Adprs – ADP-ribosylhydrolase ARH3 in Mus musculus

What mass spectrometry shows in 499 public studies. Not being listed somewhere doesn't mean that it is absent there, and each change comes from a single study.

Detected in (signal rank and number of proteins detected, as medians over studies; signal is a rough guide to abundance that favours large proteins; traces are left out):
primary neurons; #310 of 9200 (1 study)
activated CD4+ T cells; #840 of 4600 (2 studies, 640 to 1000)
reticulocytes; #620 of 2500 (1 study)
CLU177 cells; #860 of 4100 (1 study)
peritoneal macrophages; #1200 of 6800 (1 study)
splenic red pulp macrophages; #1300 of 6400 (1 study)
embryonic cerebral cortex; #1300 of 6200 (2 studies, 310 to 2300)
hepatoma cells; #1600 of 8600 (1 study)
cortical thymic epithelial cells; #940 of 2900 (1 study)
nucleus pulposus; #1200 of 4300 (1 study)
marginal zone B cells; #1200 of 4900 (1 study)
splenic marginal zone B cells; #1300 of 4900 (1 study)
cultured microglia; #1600 of 7000 (1 study)
trachea; #670 of 1300 (1 study)
midbrain; #1400 of 5100 (1 study)
rod photoreceptors; #640 of 1100 (1 study)
neuroblastoma tumor; #1800 of 8200 (2 studies, 1100 to 2500)
microglia; #1600 of 6100 (8 studies, middle half 1300 to 1800)
natural killer cells; #1400 of 4600 (2 studies, 1300 to 1400)
B cells; #1600 of 6000 (3 studies, 1400 to 3200)
retina; #1400 of 4500 (11 studies, middle half 1200 to 1600)
gonadal white adipocytes; #1800 of 7600 (1 study)
CGR8 cells; #1600 of 6000 (1 study)
activated splenocytes; #1500 of 5000 (1 study)
gonadal adipose tissue; #1700 of 6400 (1 study)
spleen B cells; #1700 of 5900 (2 studies)
cortical cultures; #1400 of 4200 (1 study)
γδT17 cells; #1800 of 6100 (1 study)
naive CD8+ T cells; #1600 of 4700 (2 studies, 1400 to 1700)
cortex; #1700 of 5400 (2 studies, 1100 to 2300)
cortical cultures (Mus musculus with Human alphaherpesvirus 1); #1500 of 4100 (1 study)
pancreatic epithelial cells; #1700 of 5400 (1 study)
CD4+ T cells; #1800 of 6100 (9 studies, middle half 1600 to 2600)
CD8+ T cells; #1900 of 6800 (10 studies, middle half 1700 to 3100)
naive CD4+ T cells; #1500 of 3800 (3 studies, 820 to 1500)
forebrain excitatory neurons; #1600 of 4700 (1 study)
spinal cord neural stem cells; #1700 of 5400 (1 study)
dentate gyrus granule cell layer; #1400 of 3700 (1 study)
large intestine; #2100 of 7300 (1 study)
cerebellum; #1900 of 6000 (7 studies, 900 to 3100)
pancreatic cancer cells; #2000 of 7100 (1 study)
paw skin; #2000 of 6900 (2 studies, 1800 to 2200)
spleen; #2100 of 7000 (10 studies, middle half 1600 to 2200)
spleen T cells; #1400 of 3300 (1 study)
peripheral nerve; #1300 of 2900 (1 study)
muscle stem cells; #1900 of 5900 (2 studies, 1300 to 2500)
saliva; #1300 of 2700 (1 study)
pluripotent stem cells; #2100 of 7000 (1 study)
adipose tissue; #2100 of 6500 (1 study)
primary myoblasts; #2000 of 6000 (1 study)
colon; #2400 of 8200 (4 studies, 2000 to 4300)
IMG microglial cells; #2300 of 7700 (2 studies, 1900 to 2700)
aorta; #1700 of 4400 (3 studies, 1400 to 2700)
astrocytes; #2200 of 6800 (2 studies)
peritoneal mast cells; #1800 of 4700 (1 study)
hypothalamus; #2100 of 6200 (6 studies, 1200 to 4200)
bone marrow; #2300 of 7600 (2 studies, 2200 to 2500)
reprogrammed hepatocytes; #1700 of 3800 (1 study)
pancreatic islets; #2100 of 5900 (5 studies, 530 to 2700)
fibroblasts; #2400 of 7900 (1 study)
spinal cord macrophages; #2500 of 8400 (1 study)
neural retina; #2100 of 6200 (2 studies, 2100 to 2200)
BMA3.1A7 cells; #2000 of 5500 (1 study)
subcutaneous white adipose tissue; #2100 of 6100 (3 studies, 1900 to 2300)
alveolar macrophages; #1700 of 4000 (1 study)
ovary; #2300 of 6900 (2 studies, 2100 to 2500)
Th17 cells; #1600 of 3100 (1 study)
C2C12 myoblasts; #1200 of 1700 (1 study)
glomeruli; #2800 of 9700 (1 study)
subcutaneous adipose tissue; #2200 of 6200 (2 studies, 1300 to 3200)
immortalized bone marrow-derived macrophages; #2100 of 5400 (2 studies, 2000 to 2200)
spermatogonia; #2200 of 5900 (2 studies, 1700 to 2700)
visceral adipose tissue; #2300 of 6300 (2 studies, 1400 to 3200)
sciatic nerve; #2100 of 5500 (6 studies, 1500 to 3900)
activated B cells; #2500 of 7800 (2 studies, 1800 to 3300)
N9 microglia; #2300 of 6300 (1 study)
spermatocytes; #2400 of 7000 (1 study)
dentate gyrus; #2000 of 4700 (1 study)
thalamus; #2700 of 8800 (1 study)
colon (Mus musculus with Citrobacter rodentium); #2000 of 4700 (1 study)
thymus; #2600 of 7800 (3 studies, 1500 to 2700)
forebrain; #2600 of 7600 (1 study)
peritoneal exudate cells; #2000 of 4700 (1 study)
lung; #2300 of 5800 (17 studies, middle half 1900 to 2600)
morula; #2000 of 4300 (2 studies, 1300 to 2600)
primary hepatocytes; #2100 of 4900 (2 studies, 1700 to 2500)
spinal cord stem cell cultures; #2100 of 4900 (1 study)
kidney glomerulus; #2800 of 8800 (1 study)
striatum; #2300 of 5700 (7 studies, 1400 to 3700)
kidney; #2300 of 5800 (19 studies, middle half 1700 to 2600)
urine; #1400 of 2000 (1 study)
spinal cord; #1800 of 3500 (3 studies, 1600 to 3200)
testis; #2700 of 7800 (4 studies, 1800 to 3200)
thoracic aorta; #2700 of 7900 (1 study)
brown adipose tissue; #2100 of 4700 (7 studies, 1300 to 2900)
soleus muscle; #2100 of 4800 (5 studies, 1600 to 2800)
fetal liver HSPCs; #1900 of 3800 (1 study)
alveolar type 2 cells; #1900 of 3700 (1 study)
lens fiber cells; #1500 of 2300 (1 study)
pancreas; #2700 of 7400 (2 studies, 2600 to 2700)
retinal progenitor cells; #2100 of 4700 (1 study)
stomach; #2700 of 7700 (3 studies, 2400 to 3100)
nucleus accumbens; #2300 of 5400 (1 study)
preMegE bone marrow progenitors; #2000 of 4200 (1 study)
jejunum; #2800 of 7600 (2 studies, 2500 to 3000)
Paneth cells (Mus musculus with Salmonella enterica); #2100 of 4600 (1 study)
mini-oocytes; #2500 of 6000 (1 study)
mesangial cells; #1900 of 3500 (1 study)
bone marrow-derived macrophages; #2500 of 6200 (7 studies, 840 to 4300)
heart left ventricle; #2300 of 5100 (2 studies, 1900 to 2700)
podocytes; #2400 of 5500 (2 studies, 2300 to 2400)
hippocampal CA pyramidal cell layer; #2000 of 3800 (1 study)
frontal cortex; #2400 of 5400 (2 studies, 1300 to 3400)
GT1-7 cells; #2000 of 3700 (1 study)
posterior presomitic mesoderm; #2800 of 7400 (1 study)
cortical astrocytes; #2600 of 6500 (1 study)
Paneth cells; #2200 of 4600 (1 study)
cerebrospinal fluid; #1700 of 2800 (1 study)
immortalized macrophages; #2300 of 4900 (1 study)
RAW264.7 cells; #2400 of 5300 (3 studies, 2200 to 2900)
glomerulus; #2600 of 6100 (3 studies, 1500 to 2700)
liver sinusoidal endothelial cells; #2700 of 6500 (1 study)
brain; #2600 of 5800 (33 studies, middle half 2000 to 2700)
T cells; #2400 of 5100 (4 studies, 860 to 3800)
cerebral cortex; #2600 of 5600 (12 studies, middle half 1900 to 3000)
brain endothelial cells; #2400 of 4900 (4 studies, 2100 to 2400)
Ba/F3 cells; #2500 of 5300 (2 studies, 2300 to 2600)
muscle; #2000 of 3500 (1 study)
NSC-34 cells; #2700 of 6300 (1 study)
tendon; #2100 of 3600 (1 study)
olfactory bulb; #2100 of 3600 (3 studies, 1600 to 3300)
skeletal muscle; #2300 of 4600 (5 studies, 1800 to 3200)
gastruloids; #2400 of 5000 (1 study)
mammary tumor cells; #1800 of 2700 (1 study)
bone marrow pro/pre-B cells; #2200 of 4200 (1 study)
cancer-associated fibroblasts; #2600 of 5500 (1 study)
right ventricle; #2400 of 4900 (3 studies, 2400 to 3400)
liver; #2500 of 5300 (65 studies, middle half 2000 to 2800)
submandibular gland; #2200 of 3900 (1 study)
NIH-3T3 cells; #2500 of 5300 (4 studies, 1900 to 4100)
gastrocnemius muscle; #2400 of 4700 (2 studies, 2200 to 2500)
head; #2700 of 5800 (1 study)
anterior presomitic mesoderm; #3000 of 7500 (1 study)
oocytes and preimplantation embryos; #1800 of 2600 (1 study)
preCFU-E bone marrow progenitors; #2300 of 4400 (1 study)
sublingual gland; #2200 of 3900 (1 study)
glomerular endothelial cells; #2200 of 4000 (1 study)
AML12 cells; #2700 of 5800 (2 studies, 2600 to 2800)
hippocampus; #2500 of 4800 (30 studies, middle half 1900 to 2800)
mast cells; #2900 of 6600 (1 study)
macrophages; #2600 of 5500 (2 studies, 2300 to 3000)
blastocyst; #2400 of 4400 (3 studies, 2300 to 3300)
left ventricle; #2500 of 4800 (5 studies, 1300 to 3200)
mIMCD3 cells; #2700 of 5500 (1 study)
hepatocytes; #2300 of 3900 (5 studies, 1200 to 3400)
Hepa 1-6 cells; #3200 of 7800 (1 study)
somites; #3100 of 7500 (1 study)
cytotoxic T cells; #2900 of 6600 (5 studies, 2400 to 3600)
cortical GFP-negative cells; #2300 of 3900 (2 studies, 1500 to 3000)
embryonic stem cells; #2600 of 5100 (22 studies, middle half 2400 to 3000)
epididymal white adipose tissue; #2700 of 5500 (4 studies, 2100 to 3200)
3T3-L1 adipocytes; #2000 of 3000 (1 study)
lymph node T cells; #3100 of 7000 (1 study)
Th2 cells; #3100 of 7200 (2 studies, 2700 to 3500)
neocortex; #2600 of 5100 (1 study)
corpus callosum; #2600 of 5100 (2 studies, 2600 to 2700)
LLC cells; #2700 of 5500 (1 study)
embryonic fibroblasts; #3000 of 6600 (14 studies, middle half 2700 to 3900)
8-cell embryo; #2300 of 3900 (2 studies, 1600 to 3000)
lung fibroblasts; #3100 of 7100 (1 study)
granulosa cells; #2100 of 3200 (1 study)
cultured hippocampal neurons; #2500 of 4400 (1 study)
kidney tubules; #2900 of 6100 (2 studies, 2700 to 3100)
muscle-tendon junction; #2200 of 3400 (1 study)
hematopoietic progenitor cells; #3000 of 6600 (1 study)
bEnd.3 cells; #2800 of 5300 (2 studies, 2700 to 2800)
calvarial osteoblasts; #2600 of 4800 (1 study)
lung neutrophils; #2500 of 4200 (1 study)
embryo; #2800 of 5400 (2 studies, 2700 to 2900)
preosteoclasts; #2900 of 5600 (1 study)
intestine; #3400 of 7800 (2 studies, 3100 to 3700)
late 2-cell embryo; #2800 of 5200 (2 studies, 2600 to 3000)
gastric epithelial cells; #2600 of 4400 (1 study)
AML cells; #2900 of 5600 (1 study)
femur; #3100 of 6200 (1 study)
diaphragm; #3000 of 6100 (1 study)
C2C12 myotubes; #2400 of 3600 (1 study)
round spermatids; #3100 of 6100 (2 studies, 1500 to 4700)
dorsal root ganglion; #3500 of 7900 (3 studies, 3200 to 3700)
lung tumor; #2800 of 5000 (2 studies, 2200 to 3400)
full-grown oocytes; #2300 of 3400 (1 study)
MIN6 cells; #3700 of 8300 (1 study)
proximal colon; #3100 of 5900 (1 study)
oocytes; #2400 of 3700 (3 studies, 1700 to 2800)
forearm bone; #3200 of 6400 (1 study)
heart; #2800 of 4700 (14 studies, middle half 2200 to 3200)
late 1-cell embryo; #2900 of 5200 (2 studies, 2800 to 3100)
distal colon; #3100 of 6000 (1 study)
LM3 cells; #3100 of 5800 (1 study)
small cell lung cancer cells; #3100 of 5700 (1 study)
blood basophils; #2500 of 3700 (1 study)
BV-2 cells; #3200 of 6200 (3 studies, 2500 to 4000)
liver endothelial cells; #2600 of 4100 (1 study)
blood progenitor cells; #3800 of 8300 (1 study)
J774A.1 cells; #3200 of 5900 (1 study)
colon epithelial cells; #3600 of 7300 (2 studies, 3500 to 3700)
blood myeloid cells; #3200 of 6000 (1 study)
E0771 cells; #3300 of 6000 (1 study)
small intestine; #3300 of 6000 (2 studies, 3200 to 3300)
prefrontal cortex; #3000 of 5100 (3 studies, 1900 to 3300)
ileum; #3300 of 6100 (1 study)
MEF cells; #3000 of 5100 (1 study)
pelvis; #3300 of 6100 (1 study)
cardiac outflow tract; #3400 of 6200 (1 study)
cortico-hippocampal neurons; #2700 of 4000 (1 study)
skin fibroblasts; #3200 of 5400 (1 study)
MutuDC cells; #3500 of 6400 (1 study)
calvaria; #3000 of 4600 (1 study)
MII oocytes; #3200 of 5200 (2 studies)
MH22a cells; #3500 of 6300 (1 study)
ML-1 cells; #3700 of 7000 (1 study)
T-cell blasts; #2900 of 4100 (1 study)
right atrium; #3400 of 5500 (2 studies, 3100 to 3600)
left atrium; #3300 of 5300 (2 studies, 3200 to 3400)
Neuro-2a cells; #3900 of 7200 (2 studies, 2800 to 5000)
tenocytes; #3700 of 6200 (1 study)
pancreatic cancer organoids; #3400 of 5100 (1 study)
cortical neurons; #3800 of 6500 (4 studies, 2800 to 4600)
intestinal epithelial cells; #4200 of 7300 (1 study)
embryo head; #4400 of 7400 (1 study)
hippocampal neurons; #4400 of 7300 (2 studies, 3400 to 5400)
B16 cells; #3900 of 5600 (1 study)
B16-F10 cells; #4500 of 7400 (1 study)

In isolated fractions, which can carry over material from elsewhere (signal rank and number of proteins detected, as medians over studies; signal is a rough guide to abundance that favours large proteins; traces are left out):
hippocampus, cytosol; #890 of 7800 (1 study)
cerebral cortex, cytosol; #920 of 8200 (1 study)
cortical cultures, culture medium (Mus musculus with Human alphaherpesvirus 1); #660 of 2600 (1 study)
retina outer nuclear layer, outer nuclear layer; #760 of 3200 (1 study)
retina photoreceptor segments, photoreceptor segments; #890 of 3000 (1 study)
brain microvessels, microvascular fragments; #1700 of 9100 (1 study)
brain and spinal cord, myelin; #1200 of 4400 (1 study)
gonadal white adipocytes, culture medium; #1600 of 6900 (1 study)
bone marrow, cytoplasm; #1900 of 7300 (1 study)
hippocampus, synaptosomes; #2200 of 8100 (1 study)
cerebral cortex, synaptosomes; #2200 of 8100 (1 study)

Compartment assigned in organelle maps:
cytoplasm; liver

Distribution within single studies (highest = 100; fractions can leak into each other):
spleen 100, thymus 71, kidney 57, lung 34
microglia 100, cultured microglia 65, BV-2 cells 28
kidney 100, gonadal adipose tissue 93, heart 90, brain 82, down to small intestine 46
fractions of neural stem cells: cytosol 100, whole 51, nucleus 8
fractions of 4T1 cells: motile vesicles 100, large extracellular vesicles 70, 2800 g pellet 68, blebbisomes 51, down to small extracellular vesicles 23

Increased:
secreted proteins in concentrated culture supernatant of mouse 9091 pancreatic cancer cells; trametinib plus nintedanib (3 days) vs untreated: 2x (n=3)
secreted proteins in concentrated culture supernatant of mouse 9091 pancreatic cancer cells; trametinib plus nintedanib (7 days) vs untreated: 2.1x (n=3)
blastocysts from C57BL/6J female x PWK/PhJ male mice, cultured in vitro from 8-cell embryos vs full-grown oocytes of C57BL/6J female mice; blastocyst vs full-grown oocyte: 1.8x (n=2)
mouse embryonic fibroblasts and early iPSC colonies during reprogramming with Yamanaka factors; day 3 vs day 0 of reprogramming, wild-type: 2x (n=3)
mouse embryonic fibroblasts and early iPSC colonies during reprogramming with Yamanaka factors; day 3 vs day 0 of reprogramming, CYLD-deficient: 1.7x (n=3)
mouse kidney medullary (KM) cells; ethanol vs untreated, in Bbs4 knockout cells: quantified only in Bbs4 KO EtOH (n=3)
liver of male C57BL/6 mice; NPLC0393 vs no NPLC0393, both with CCl4: 1.3x (n=3)
liver of mice; old (19-21 months) vs young adult (3-4 months): quantified only in Old (n=5)
SILAC heavy-labelled mouse MIN6 insulinoma cells; lean-mouse adipocyte EVs (ultracentrifugation) vs vehicle: 1.8x (n=4)
oocyte-like cells (mini-oocytes) induced in culture from mouse embryonic stem cells vs fully grown oocytes collected from ovaries of mice; 4F mini-oocytes (day 21) vs in vivo fully grown oocytes: 2.3x (n=3)
oocyte-like cells (mini-oocytes) induced in culture from mouse embryonic stem cells vs fully grown oocytes collected from ovaries of mice; 8F mini-oocytes (day 21) vs in vivo fully grown oocytes: 1.8x (n=3)
neocortex lysate of CD-1 mice; P0 vs E17: 1.6x (n=3)
mouse NIH-3T3 fibroblasts; valinomycin vs vehicle: quantified only in Valinomycin (n=3)
mouse NIH/3T3 fibroblasts; cycloheximide vs control: 1.7x (n=4)
spleen of C57BL/6J mice; 4 weeks vs 1 week of age: 1.5x (n=10)
testis of six-week-old male C57 mice; NHWD870 (4 mg/kg, 3 weeks) vs untreated: 1.3x (n=3)

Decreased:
primary B cells from mouse lymph nodes, activated in culture; LPS + IL-4 stimulation vs naive: 1.9x (n=3)
CD19+ B cells sorted from lymph nodes of adult C57BL/6 mice; LPS and IL-4 (24 h) vs naive: 1.5x (n=3)
B cells purified from lymph nodes of adult C57BL/6 mice; anti-CD40 + IL-4 (40 h) vs naive: 2x (n=3)
B cells purified from lymph nodes of adult C57BL/6 mice; anti-IgM (40 h) vs naive: 1.8x (n=3)
B cells purified from lymph nodes of adult C57BL/6 mice; anti-IgM + anti-CD40 (40 h) vs naive: 1.9x (n=3)
B cells purified from lymph nodes of adult C57BL/6 mice; anti-IgM + anti-CD40 + IL-4 (40 h) vs naive: 2x (n=3)
B cells purified from lymph nodes of adult C57BL/6 mice; anti-IgM + IL-4 (40 h) vs naive: 2.3x (n=3)
CD8+ T cells from wild-type mice; CD3/CD28 stimulation for 48 h vs not stimulated, Foxk1 knockout: 2.7x (n=4)
EpCAM+ colonic epithelial cells sorted from distal colon of C57BL/6 mice; wild-type C. rodentium-attached cells (6 dpi) vs uninfected: 1.7x (n=3)
EpCAM+ colonic epithelial cells sorted from distal colon of C57BL/6 mice; CRM12 C. rodentium-attached cells (6 dpi) vs uninfected: 1.6x (n=3)
mouse embryonic fibroblasts and early iPSC colonies during reprogramming with Yamanaka factors; CYLD-deficient vs wild-type, day 3 of reprogramming: 2.3x (n=3)
mouse embryonic fibroblasts and early iPSC colonies during reprogramming with Yamanaka factors; CYLD-deficient vs wild-type, day 4 of reprogramming: 2.8x (n=3)
immortalized mouse embryonic fibroblasts; Clpp knockout plus Lonp1 knockdown vs control: quantified only in control (n=3)
immortalized mouse embryonic fibroblasts; Lonp1 siRNA knockdown vs non-targeting siRNA, both in Clpp knockout cells: quantified only in CLPP KO (n=3)
mouse embryonic stem cells (E14TG2a) differentiated towards epiblast-like cells; 24 h of epiblast-like cell induction vs untreated: 1.5x (n=4)
neutrophils differentiated from mouse Hoxb8 cells for 4 days vs mouse Hoxb8 cell-derived progenitors, before differentiation; day 4 neutrophils vs day 0 progenitors, control cells: 1.7x (n=3)
immortalized bone-marrow-derived macrophages from mice; transfected Kdo2-lipid A (1 ng/mL, 24 h) vs untreated: 1.8x (n=3)
immortalized bone-marrow-derived macrophages from mice; Pam3CSK4 priming then transfected Kdo2-lipid A vs untreated: 3.5x (n=3)
intestinal epithelial cells isolated from the colon of mice; wild-type Citrobacter rodentium infection vs uninfected: 1.8x (n=2)
liver of male C57BL/6 mice; CCl4 vs olive oil control: 1.3x (n=3)
liver of C57BL/6J mice; 4 weeks vs 1 week of age: 1.7x (n=10)
mouse embryonic fibroblast (MEF) cells; osmotic stress (sucrose 450 mosm/L, 24 h) vs control medium, both mock transfected: 2.3x (n=5)
mouse embryonic fibroblast (MEF) cells; osmotic stress (sucrose 450 mosm/L, 24 h) vs control medium, both Bpgm knockdown: 1.9x (n=5)
sorted male germ cells from mouse testis; zygotene vs leptotene spermatocytes: 1.5x (n=3)
sorted male germ cells from mouse testis; early diplotene vs late pachytene spermatocytes: 1.6x (n=3)

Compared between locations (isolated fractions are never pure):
extracellular vesicles from mouse 4T1 breast cancer cells; MoVes vs small EVs: 4.2x higher (n=3)
Mus musculus; dentate gyrus granule cells vs CA pyramidal cells: 1.8x higher (n=2)
Mus musculus; lung vs kidney: 1.6x lower (n=3)
mouse neural stem cells; nucleus vs whole cell input: 6.3x lower (n=4)
mouse neural stem cells; nucleus vs cytosol: 13x lower (n=4)
Mus musculus; thymus vs spleen: 1.6x lower (n=3)